== Metabolites identified in durum wheat semolina (Triticum durum) ==

Durum wheat semolina, the coarsely milled grain used for pasta, was extracted and analysed by untargeted liquid chromatography with tandem mass spectrometry within a broad survey of foods. Compound names come from library matching of fragment spectra and cover only a small part of the flour's chemistry.

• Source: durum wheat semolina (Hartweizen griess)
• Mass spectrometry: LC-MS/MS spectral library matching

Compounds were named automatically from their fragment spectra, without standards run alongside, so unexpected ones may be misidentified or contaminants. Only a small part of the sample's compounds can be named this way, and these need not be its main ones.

• Enniatin B
• Glycerophosphocholine
• Phenylalanine
• Tryptophan
• Tyrosine

Enniatin B is a mycotoxin made by Fusarium fungi and is a common low-level contaminant of cereal grains, so it reflects fungal presence on the crop rather than wheat metabolism.